== STAG2, Cohesin subunit SA in Gallus gallus [A0A1D5PY29] ==

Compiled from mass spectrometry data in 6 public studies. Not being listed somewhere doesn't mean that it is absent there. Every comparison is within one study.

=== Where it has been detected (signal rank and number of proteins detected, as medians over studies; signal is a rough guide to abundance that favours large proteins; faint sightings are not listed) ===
* bursa of Fabricius (Gallus gallus with Reticuloendotheliosis virus): #380 of 5600 (1 study)
* DT40 cells: #1100 of 5100 (2 studies)
* chondrogenic micromass culture: #1600 of 5900 (1 study)
* midbrain: #2700 of 5800 (1 study)
* brain: #3800 of 6300 (1 study)

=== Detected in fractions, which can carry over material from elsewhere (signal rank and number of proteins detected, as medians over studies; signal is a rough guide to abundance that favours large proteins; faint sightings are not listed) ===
* DT40 cells, chromatin: #820 of 4200 (1 study)